## Carboxypeptidase (LOC100273121), Zea mays [B4FBF2]

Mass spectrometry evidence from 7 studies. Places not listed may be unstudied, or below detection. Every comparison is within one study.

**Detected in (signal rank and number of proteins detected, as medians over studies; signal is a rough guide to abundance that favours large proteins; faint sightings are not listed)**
- root (Zea mays with Herbaspirillum seropedicae) — no. 380 of 1000 (1 study)
- root — no. 400 of 1000 (4 studies, 190 to 530)
- leaf — no. 720 of 1500 (3 studies, 360 to 810)

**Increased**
- RuBisCO-depleted leaf extracts of maize inbred B73; drought (10 days) vs well-watered, in inbred B73: 2.5x (n=3)
- leaves of popcorn maize seedlings of the osmotic-tolerant inbred line 1824-2; PEG osmotic stress vs control in tolerant line: 2.2x (n=3)
- leaves of popcorn maize seedlings of the osmotic-sensitive inbred line 1877-3; PEG osmotic stress vs control in sensitive line: 1.9x (n=3)

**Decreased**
- leaves of drought-tolerant popcorn inbred line L71 (Zea mays var. everta); water stress vs well-watered: 1.5x (n=3)